# Abo, Histo-blood group ABO system transferase in Mus musculus

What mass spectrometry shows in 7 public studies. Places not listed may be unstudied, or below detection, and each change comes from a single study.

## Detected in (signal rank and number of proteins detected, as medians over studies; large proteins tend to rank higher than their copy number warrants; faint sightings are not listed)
* lacrimal gland  #160 of 1500 (1 study)
* tear fluid  #340 of 1100 (2 studies, 250 to 440)
* prostate  #1000 of 3100 (2 studies, 870 to 1100)
* colon epithelial cells  #5300 of 7700 (1 study)

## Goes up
* EpCAM+ colonic epithelial cells sorted from distal colon of C57BL/6 mice | C. rodentium-attached vs non-attached cells, wild-type infection at 6 dpi | 2.3× (n=3)
* EpCAM+ colonic epithelial cells sorted from distal colon of C57BL/6 mice | C. rodentium-attached vs non-attached cells, CRM12 infection at 6 dpi | 2.2× (n=3)

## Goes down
* tear fluid of C57BL/6 mice | female vs male, in young mice | 3.4× (n=9)